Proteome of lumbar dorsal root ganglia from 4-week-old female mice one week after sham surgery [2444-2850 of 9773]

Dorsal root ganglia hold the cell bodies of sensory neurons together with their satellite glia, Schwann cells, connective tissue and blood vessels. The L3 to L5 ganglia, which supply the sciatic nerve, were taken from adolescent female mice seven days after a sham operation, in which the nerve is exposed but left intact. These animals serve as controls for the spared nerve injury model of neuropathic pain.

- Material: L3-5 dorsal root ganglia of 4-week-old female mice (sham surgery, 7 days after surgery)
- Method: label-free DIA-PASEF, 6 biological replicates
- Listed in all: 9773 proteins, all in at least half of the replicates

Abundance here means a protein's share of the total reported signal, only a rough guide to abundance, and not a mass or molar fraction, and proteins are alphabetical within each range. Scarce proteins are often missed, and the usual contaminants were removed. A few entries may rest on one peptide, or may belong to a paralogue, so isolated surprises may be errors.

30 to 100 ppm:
Gene name	Name
Aarsd1	Alanyl-tRNA editing protein Aarsd1
Abca8a	ABC-type organic anion transporter ABCA8A
Abca8b	ABC-type organic anion transporter ABCA8B
Abcf3	ATP-binding cassette sub-family F member 3
Abhd4	(Lyso)-N-acylphosphatidylethanolamine lipase
Abr	Active breakpoint cluster region-related protein
Abracl	Costars family protein ABRACL
Acad8	Isobutyryl-CoA dehydrogenase, mitochondrial
Acsl3	Fatty acid CoA ligase Acsl3
Actl6a	Actin-like protein 6A
Ado	2-aminoethanethiol dioxygenase
Adss2	Adenylosuccinate synthetase isozyme 2
Afap1	Actin filament-associated protein 1
Agk	Acylglycerol kinase, mitochondrial
Ak2	Adenylate kinase 2, mitochondrial
Aktip	AKT-interacting protein
Alad	Delta-aminolevulinic acid dehydratase
Alcam	CD166 antigen
Aldh5a1	Succinate-semialdehyde dehydrogenase, mitochondrial
Alpl	Alkaline phosphatase, tissue-nonspecific isozyme
Ankfy1	Rabankyrin-5
Ap3m1	AP-3 complex subunit mu-1
Apba1/Apba2	Amyloid-beta A4 precursor protein-binding family A member 1
Apip	Methylthioribulose-1-phosphate dehydratase
Arfgef3	Brefeldin A-inhibited guanine nucleotide-exchange protein 3
Arhgap39	Rho GTPase-activating protein 39
Arhgef1	Rho guanine nucleotide exchange factor 1
Armc1	Armadillo repeat-containing protein 1
Arpc5l	Actin-related protein 2/3 complex subunit 5-like protein
Arsa	Arylsulfatase A
Arsb	Arylsulfatase B
Asns	Asparagine synthetase [glutamine-hydrolyzing]
B3gat3	Galactosylgalactosylxylosylprotein 3-beta-glucuronosyltransferase 3
Bag6	Large proline-rich protein BAG6
Baz2a	Bromodomain adjacent to zinc finger domain protein 2A
Bcap29	B-cell receptor-associated protein 29
Bckdha	2-oxoisovalerate dehydrogenase subunit alpha, mitochondrial
Borcs7	BLOC-1-related complex subunit 7
Bphl	Serine hydrolase BPHL
Bud31	Protein BUD31 homolog
Calb1/Calb2	Calbindin
Carns1	Carnosine synthase 1
Cast	Calpastatin
Cbfb	Core-binding factor subunit beta
Cbx5	Chromobox protein homolog 5
Ccdc124	Coiled-coil domain-containing protein 124
Ccdc51	Mitochondrial potassium channel
Cd55	Complement decay-accelerating factor, GPI-anchored
Cdc34/Ube2r2	Ubiquitin-conjugating enzyme E2 R1
Cdk5rap3	CDK5 regulatory subunit-associated protein 3
Cdkn1b	Cyclin-dependent kinase inhibitor 1B
Cdr2l	Cerebellar degeneration-related protein 2-like
Cdv3	Protein CDV3
Celf6	CUGBP Elav-like family member 6
Cep170b	Centrosomal protein of 170 kDa protein B
Cers2	Ceramide synthase 2
Cfap20	Cilia- and flagella-associated protein 20
Cfd	Complement factor D
Chd4/Chd5	Chromodomain-helicase-DNA-binding protein 4
Chmp5	Charged multivesicular body protein 5
Chmp6	Charged multivesicular body protein 6
Chp1	Calcineurin B homologous protein 1
Chst2	Carbohydrate sulfotransferase 2
Ciapin1	Anamorsin
Clcn6	H(+)/Cl(-) exchange transporter 6
Cmbl	Carboxymethylenebutenolidase homolog
Cmpk2	UMP-CMP kinase 2, mitochondrial
Cnpy4	Protein canopy homolog 4
Coasy	Bifunctional coenzyme A synthase
Cog3	Conserved oligomeric Golgi complex subunit 3
Col11a1/Col5a1	Collagen alpha-1(XI) chain
Colgalt1	Procollagen galactosyltransferase 1
Cpe	Carboxypeptidase E
Cpeb2/Cpeb3/Cpeb4	Cytoplasmic polyadenylation element-binding protein 2
Cpsf4	Cleavage and polyadenylation specificity factor subunit 4
Cpsf7	Cleavage and polyadenylation specificity factor subunit 7
Cpt1c	Palmitoyl thioesterase CPT1C
Crym	Ketimine reductase mu-crystallin
Cryz	Quinone oxidoreductase
Csnk1a1	Casein kinase I isoform alpha
Csnk1d/Csnk1e	Casein kinase I isoform delta
Ctdp1	RNA polymerase II subunit A C-terminal domain phosphatase
Ctnna2	Catenin alpha-2
Ctnnal1	Alpha-catulin
Cul5	Cullin-5
Cux1	
Cyp20a1	Cytochrome P450 20A1
Dad1	Dolichyl-diphosphooligosaccharide--protein glycosyltransferase subunit DAD1
Dcaf7	DDB1- and CUL4-associated factor 7
Dcakd	Dephospho-CoA kinase domain-containing protein
Dclk2	Serine/threonine-protein kinase DCLK2
Dcun1d1	DCN1-like protein 1
Ddrgk1	DDRGK domain-containing protein 1
Dennd4b	DENN domain-containing protein 4B
Dgkh	Diacylglycerol kinase eta
Dguok	Deoxyguanosine kinase, mitochondrial
Dhx36	ATP-dependent DNA/RNA helicase DHX36
Dip2b	Disco-interacting protein 2 homolog B
Dkc1	H/ACA ribonucleoprotein complex subunit DKC1
Dmtn	Dematin
Dmxl2	DmX-like protein 2
Dnaja4	DnaJ homolog subfamily A member 4
Dnajb1	DnaJ homolog subfamily B member 1
Dnajb14	DnaJ homolog subfamily B member 14
Dnajc10	DnaJ homolog subfamily C member 10
Dnajc11	DnaJ homolog subfamily C member 11
Dock1	Dedicator of cytokinesis protein 1
Dock7	Dedicator of cytokinesis protein 7
Dpm1	Dolichol-phosphate mannosyltransferase subunit 1
Dpy30	Protein dpy-30 homolog
Dut	Deoxyuridine 5'-triphosphate nucleotidohydrolase
Dynll2	Dynein light chain 2, cytoplasmic
Dynlt1	Dynein light chain Tctex-type 1
Dysf	Dysferlin
Echdc2	Enoyl-CoA hydratase domain-containing protein 2, mitochondrial
Efemp1	EGF-containing fibulin-like extracellular matrix protein 1
Egln1	Egl nine homolog 1
Eif4e3	Eukaryotic translation initiation factor 4E type 3
Eif5b	Eukaryotic translation initiation factor 5B
Elapor2	Endosome/lysosome-associated apoptosis and autophagy regulator family member 2
Elmo1/Elmo2	Engulfment and cell motility protein 1
Enah	Protein enabled homolog
Erap1	Endoplasmic reticulum aminopeptidase 1
Ergic3	Endoplasmic reticulum-Golgi intermediate compartment protein 3
Ethe1	Persulfide dioxygenase ETHE1, mitochondrial
Exoc2	Exocyst complex component 2
F11r	Junctional adhesion molecule A
Faf1	FAS-associated factor 1
Fah	Fumarylacetoacetase
Fam234a	Protein FAM234A
Far1	Fatty acyl-CoA reductase 1
Fbxo7	F-box only protein 7
Fdx1	Adrenodoxin, mitochondrial
Flii	Protein flightless-1 homolog
Fmnl1	Formin-like protein 1
Fmod	Fibromodulin
Fn3krp	Ketosamine-3-kinase
Fut8	Alpha-(1,6)-fucosyltransferase
Gde1	Glycerophosphodiester phosphodiesterase 1
Ggt7	Glutathione hydrolase 7
Gimap4	GTPase IMAP family member 4
Glce	D-glucuronyl C5-epimerase
Gnal	Guanine nucleotide-binding protein G(olf) subunit alpha
Gnl1	Guanine nucleotide-binding protein-like 1
Grhpr	Glyoxylate reductase/hydroxypyruvate reductase
Gss	Glutathione synthetase
Gtf2h2	General transcription factor IIH subunit 2
Gtf3c1	General transcription factor 3C polypeptide 1
H3c1/H3c2	Histone H3.1
Hid1	Protein HID1
Hint2	Adenosine 5'-monophosphoramidase HINT2
Hmcn2	Hemicentin-2
Hmgcl	Hydroxymethylglutaryl-CoA lyase, mitochondrial
Hmgn3	High mobility group nucleosome-binding domain-containing protein 3
Hsd17b8	(3R)-3-hydroxyacyl-CoA dehydrogenase
Htatsf1	17S U2 SnRNP complex component HTATSF1
Ide	Insulin-degrading enzyme
Igfbp7	Insulin-like growth factor-binding protein 7
Ighg2b	Immunoglobulin heavy constant gamma 2B
Ints11	Integrator complex subunit 11
Iscu	Iron-sulfur cluster assembly enzyme ISCU
Isyna1	Inositol-3-phosphate synthase 1
Itfg1	T-cell immunomodulatory protein
Itih1	Inter-alpha-trypsin inhibitor heavy chain H1
Itih3	Inter-alpha-trypsin inhibitor heavy chain H3
Itsn2	Intersectin-2
Jagn1	Protein jagunal homolog 1
Jup	Junction plakoglobin
Kank2	KN motif and ankyrin repeat domain-containing protein 2
Kank4	KN motif and ankyrin repeat domain-containing protein 4
Kcna1	Potassium voltage-gated channel subfamily A member 1
Kif3a	Kinesin-like protein KIF3A
Kirrel1	Kin of IRRE-like protein 1
Krtcap2	Dolichyl-diphosphooligosaccharide--protein glycosyltransferase subunit KCP2
Lamtor3	Ragulator complex protein LAMTOR3
Lbr	Delta(14)-sterol reductase LBR
Letmd1	LETM1 domain-containing protein 1
Lrrn1	Leucine-rich repeat neuronal protein 1
Lsmem1	Leucine-rich single-pass membrane protein 1
Luc7l3	Luc7-like protein 3
Lypla1	Acyl-protein thioesterase 1
Lyz2	Lysozyme C-2
Macrod1	ADP-ribose glycohydrolase MACROD1
Map2k2	Dual specificity mitogen-activated protein kinase kinase 2
Map3k4	Mitogen-activated protein kinase kinase kinase 4
Map7d1	MAP7 domain-containing protein 1
Mapk9	Mitogen-activated protein kinase 9
Mark1/Mark3	Serine/threonine-protein kinase MARK1
Mat1a/Mat2a	S-adenosylmethionine synthase isoform type-1
Mboat7	Membrane-bound acylglycerophosphatidylinositol O-acyltransferase MBOAT7
Mcee	Methylmalonyl-CoA epimerase, mitochondrial
Mfap4	Microfibril-associated glycoprotein 4
Mfap5	Microfibrillar-associated protein 5
Mia3	Transport and Golgi organization protein 1 homolog
Micu1	Calcium uptake protein 1, mitochondrial
Mmut	Methylmalonyl-CoA mutase, mitochondrial
Mob1a/Mob1b	MOB kinase activator 1A
Mob2	MOB kinase activator 2
Mocos	Molybdenum cofactor sulfurase
Mpp1	55 kDa erythrocyte membrane protein
Mrpl16	Large ribosomal subunit protein uL16m
Mrpl40	Large ribosomal subunit protein mL40
Mrpl44	Large ribosomal subunit protein mL44
Mrpl51	Large ribosomal subunit protein mL51
Mrpl9	Large ribosomal subunit protein bL9m
Mrps31	Small ribosomal subunit protein mS31
Mrps35	Small ribosomal subunit protein mS35
Msi2	RNA-binding protein Musashi homolog 2
Msrb2	Methionine-R-sulfoxide reductase B2, mitochondrial
Mtmr9	Myotubularin-related protein 9
Mtor	Serine/threonine-protein kinase mTOR
Mvk	Mevalonate kinase
Ncstn	Nicastrin
Ndufv3	NADH dehydrogenase [ubiquinone] flavoprotein 3, mitochondrial
Nek1	Serine/threonine-protein kinase Nek1
Nfu1	NFU1 iron-sulfur cluster scaffold homolog, mitochondrial
Nhp2	H/ACA ribonucleoprotein complex subunit 2
Nme3	Nucleoside diphosphate kinase 3
Npdc1	Neural proliferation differentiation and control protein 1
Npepl1	Probable aminopeptidase NPEPL1
Nrdc	Nardilysin
Nsun2	RNA cytosine C(5)-methyltransferase NSUN2
Nt5c3a	Cytosolic 5'-nucleotidase 3A
Nt5dc3	5'-nucleotidase domain-containing protein 3
Ntm	Neurotrimin
Oga	Protein O-GlcNAcase
Ogt	UDP-N-acetylglucosamine--peptide N-acetylglucosaminyltransferase 110 kDa subunit
Ormdl2/Ormdl3	ORM1-like protein 2
Osbpl9	Oxysterol-binding protein-related protein 9
Oscp1	Protein OSCP1
Pals1	Protein PALS1
Papss1	Bifunctional 3'-phosphoadenosine 5'-phosphosulfate synthase 1
Parp1	Poly [ADP-ribose] polymerase 1
Pcnp	PEST proteolytic signal-containing nuclear protein
Pcolce	Procollagen C-endopeptidase enhancer 1
Pdcd11	Protein RRP5 homolog
Pdlim5	PDZ and LIM domain protein 5
Pex5l	PEX5-related protein
Pfdn1	Prefoldin subunit 1
Pfdn2	Prefoldin subunit 2
Pgap1	GPI inositol-deacylase
Pgap4	GPI-N-acetylgalactosamine transferase PGAP4
Pgm5	Phosphoglucomutase-like protein 5
Phka2	Phosphorylase b kinase regulatory subunit alpha, liver isoform
Phkg2	Phosphorylase b kinase gamma catalytic chain, liver/testis isoform
Phldb1	Pleckstrin homology-like domain family B member 1
Pi4ka	Phosphatidylinositol 4-kinase alpha
Pip4k2b	Phosphatidylinositol 5-phosphate 4-kinase type-2 beta
Pir	Pirin
Pitpnm2	Membrane-associated phosphatidylinositol transfer protein 2
Pitrm1	Presequence protease, mitochondrial
Pla2g7	Platelet-activating factor acetylhydrolase
Plaat3	Phospholipase A and acyltransferase 3
Plcd1	1-phosphatidylinositol 4,5-bisphosphate phosphodiesterase delta-1
Plekhb1	Pleckstrin homology domain-containing family B member 1
Plin4	Perilipin-4
Plod3	Multifunctional procollagen lysine hydroxylase and glycosyltransferase LH3
Pmm1	Phosphomannomutase 1
Pmm2	Phosphomannomutase 2
Pmpca	Mitochondrial-processing peptidase subunit alpha
Pnpla6	Patatin-like phospholipase domain-containing protein 6
Pnpla8	Calcium-independent phospholipase A2-gamma
Ppfia2	Liprin-alpha-2
Ppil1	Peptidyl-prolyl cis-trans isomerase-like 1
Ppm1b	Protein phosphatase 1B
Ppp1r12a	Protein phosphatase 1 regulatory subunit 12A
Ppp1r18	Phostensin
Ppp2cb	Serine/threonine-protein phosphatase 2A catalytic subunit beta isoform
Ppp2r5c	Serine/threonine-protein phosphatase 2A 56 kDa regulatory subunit gamma isoform
Ppp2r5e	Serine/threonine-protein phosphatase 2A 56 kDa regulatory subunit epsilon isoform
Ppp6c	Serine/threonine-protein phosphatase 6 catalytic subunit
Prg2	Bone marrow proteoglycan
Prmt5	Protein arginine N-methyltransferase 5
Prpf31	U4/U6 small nuclear ribonucleoprotein Prp31
Prpf6	Pre-mRNA-processing factor 6
Prrc1	Protein PRRC1
Prrc2c	Protein PRRC2C
Psme4	Proteasome activator complex subunit 4
Pten	Phosphatidylinositol 3,4,5-trisphosphate 3-phosphatase and dual-specificity protein phosphatase PTEN
Ptges2	Prostaglandin E synthase 2
Ptgfrn	Prostaglandin F2 receptor negative regulator
Ptgr2	Prostaglandin reductase 2
Ptgr3	Prostaglandin reductase-3
Ptn	Pleiotrophin
Ptpn11	Tyrosine-protein phosphatase non-receptor type 11
Ptpn6	Tyrosine-protein phosphatase non-receptor type 6
Pycr1/Pycr2	Pyrroline-5-carboxylate reductase 1, mitochondrial
Pycr3	Pyrroline-5-carboxylate reductase 3
Pygl/Pygm	Glycogen phosphorylase, liver form
Pym1	Partner of Y14 and mago
Rab22a	Ras-related protein Rab-22A
Rab3d/Rap1a/Rap1b	Ras-related protein Rab-3D
Rab3gap2	Rab3 GTPase-activating protein non-catalytic subunit
Ranbp3	Ran-binding protein 3
Rasa3	Ras GTPase-activating protein 3
Rb1cc1	RB1-inducible coiled-coil protein 1
Rbbp7	Histone-binding protein RBBP7
Rbfox3	RNA binding protein fox-1 homolog 3
Rbmxl1	RNA binding motif protein, X-linked-like-1
Rdh14	Retinol dehydrogenase 14
Recql	ATP-dependent DNA helicase Q1
Rgs10	Regulator of G-protein signaling 10
Rhbdd1	Rhomboid-related protein 4
Rhob	Rho-related GTP-binding protein RhoB
Rmdn3	Regulator of microtubule dynamics protein 3
Rprd1b	Regulation of nuclear pre-mRNA domain-containing protein 1B
Sbf1	Myotubularin-related protein 5
Scamp5	Secretory carrier-associated membrane protein 5
Scn11a	Sodium channel protein type 11 subunit alpha
Scpep1	Retinoid-inducible serine carboxypeptidase
Sec11c	Signal peptidase complex catalytic subunit SEC11C
Sec23b	Protein transport protein Sec23B
Sec24a	Protein transport protein Sec24A
Serinc5	Serine incorporator 5
Serpinf1	Pigment epithelium-derived factor
Sestd1	SEC14 domain and spectrin repeat-containing protein 1
Sf3b5	Splicing factor 3B subunit 5
Sfxn5	Sideroflexin-5
Sh3pxd2b	SH3 and PX domain-containing protein 2B
Skic8	Superkiller complex protein 8
Slc12a9	Solute carrier family 12 member 9
Slc17a6	Vesicular glutamate transporter 2
Slc25a24	Mitochondrial adenyl nucleotide antiporter SLC25A24
Slc39a7	Zinc transporter SLC39A7
Slc41a1	Solute carrier family 41 member 1
Slc9a6	Sodium/hydrogen exchanger 6
Sltm	SAFB-like transcription modulator
Smc1a	Structural maintenance of chromosomes protein 1A
Smc3	Structural maintenance of chromosomes protein 3
Smg8	Nonsense-mediated mRNA decay factor SMG8
Smu1	WD40 repeat-containing protein SMU1
Snca	Alpha-synuclein
Snrnp40	U5 small nuclear ribonucleoprotein 40 kDa protein
Snrpb2	U2 small nuclear ribonucleoprotein B''
Snta1	Alpha-1-syntrophin
Snx9	Sorting nexin-9
Spag9	C-Jun-amino-terminal kinase-interacting protein 4
Spart	Spartin
Specc1l	Cytospin-A
Spryd7	SPRY domain-containing protein 7
Srgap1/Srgap2	SLIT-ROBO Rho GTPase-activating protein 1
Srm	Spermidine synthase
Srp19	Signal recognition particle 19 kDa protein
Stard10	START domain-containing protein 10
Stmn3	Stathmin-3
Stom	Stomatin
Stoml3	Stomatin-like protein 3
Strn	Striatin
Stx2	Syntaxin-2
Stxbp3	Syntaxin-binding protein 3
Supt5h	Transcription elongation factor SPT5
Supt6h	Transcription elongation factor SPT6
Svip	Small VCP/p97-interacting protein
Syn1	Synapsin-1
Tapbp	Tapasin
Tbc1d17	TBC1 domain family member 17
Tcp11l1	T-complex protein 11-like protein 1
Tes	Testin
Them4	Acyl-coenzyme A thioesterase THEM4
Thoc2	THO complex subunit 2
Thoc6	THO complex subunit 6 homolog
Tigar	Fructose-2,6-bisphosphatase TIGAR
Tm7sf2	Delta(14)-sterol reductase TM7SF2
Tmed5	Transmembrane emp24 domain-containing protein 5
Tmem19	Transmembrane protein 19
Tmod3	Tropomodulin-3
Tmtc3	Protein O-mannosyl-transferase TMTC3
Top2b	DNA topoisomerase 2-beta
Tor1aip1	Torsin-1A-interacting protein 1
Tpsb2	Tryptase beta-2
Tra2a/Tra2b	Transformer-2 protein homolog alpha
Trim23	E3 ubiquitin-protein ligase TRIM23
Trim25	E3 ubiquitin/ISG15 ligase TRIM25
Trnt1	CCA tRNA nucleotidyltransferase 1, mitochondrial
Tsr2	Pre-rRNA-processing protein TSR2 homolog
Tut7	Terminal uridylyltransferase 7
Txndc9	Thioredoxin domain-containing protein 9
Txnrd2	Thioredoxin reductase 2, mitochondrial
Uap1l1	UDP-N-acetylhexosamine pyrophosphorylase-like protein 1
Ube2k	Ubiquitin-conjugating enzyme E2 K
Ubl5	Ubiquitin-like protein 5
Ublcp1	Ubiquitin-like domain-containing CTD phosphatase 1
Ubtf	Nucleolar transcription factor 1
Uchl3	Ubiquitin carboxyl-terminal hydrolase isozyme L3
Ufl1	E3 UFM1-protein ligase 1
Ufm1	Ubiquitin-fold modifier 1
Vasp	Vasodilator-stimulated phosphoprotein
Vbp1	Prefoldin subunit 3
Vkorc1	Vitamin K epoxide reductase complex subunit 1
Vps16	Vacuolar protein sorting-associated protein 16 homolog
Vps18	Vacuolar protein sorting-associated protein 18 homolog
Vps33b	Vacuolar protein sorting-associated protein 33B
Vps41	Vacuolar protein sorting-associated protein 41 homolog
Vta1	Vacuolar protein sorting-associated protein VTA1 homolog
Wbp11	WW domain-binding protein 11
Wdfy1	WD repeat and FYVE domain-containing protein 1
Wdr6	tRNA (34-2'-O)-methyltransferase regulator WDR6
Wipi2	WD repeat domain phosphoinositide-interacting protein 2
Xpo7	Exportin-7
Ykt6	Synaptobrevin homolog YKT6
Yme1l1	ATP-dependent zinc metalloprotease YME1L1
Ythdf2/Ythdf3	YTH domain-containing family protein 2
Zc3h11a	Zinc finger CCCH domain-containing protein 11A
Zeb2	Zinc finger E-box-binding homeobox 2
Zmpste24	CAAX prenyl protease 1 homolog
Zwint	Outer kinetochore KNL1 complex subunit ZWINT
Zyx	Zyxin